Proteins captured from human HEK293T cell lysate by an HA-tagged SDE2 ubiquitin-like domain activity-based probe

SDE2 is made as a precursor whose N-terminal ubiquitin-like domain (UBL) is cut off to release the functional C-terminal part, which acts in pre-mRNA splicing, ribosome biogenesis and DNA repair. To find the protease responsible, the isolated UBL was made into an activity-based probe. Its C-terminal glycine was replaced by a propargyl warhead that forms a covalent bond with the active-site cysteine of an enzyme that tries to cleave it. HEK293T lysate was incubated with this HA-tagged probe, or without it, and captured proteins were pulled down on anti-HA beads. The study identifies the deubiquitinase USP5 as the SDE2-cleaving protease. This is a non-canonical activity for an enzyme usually defined by processing ubiquitin chains.

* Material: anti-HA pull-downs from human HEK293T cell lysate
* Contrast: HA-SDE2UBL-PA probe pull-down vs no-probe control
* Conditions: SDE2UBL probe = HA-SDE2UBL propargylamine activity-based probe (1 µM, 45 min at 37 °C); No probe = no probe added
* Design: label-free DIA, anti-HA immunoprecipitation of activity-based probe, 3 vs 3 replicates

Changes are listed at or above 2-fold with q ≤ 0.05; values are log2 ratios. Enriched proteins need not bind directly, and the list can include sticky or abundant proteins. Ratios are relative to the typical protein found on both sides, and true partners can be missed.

Of 401 proteins tested, 1 was enriched.

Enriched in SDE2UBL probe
* USP5 Ubiquitin carboxyl-terminal hydrolase 5 [P45974] [+7.2, 3/3 agree]

The deubiquitinase USP5 is strongly enriched over the no-probe pull-down, consistent with it being the protease that covalently engages the probe.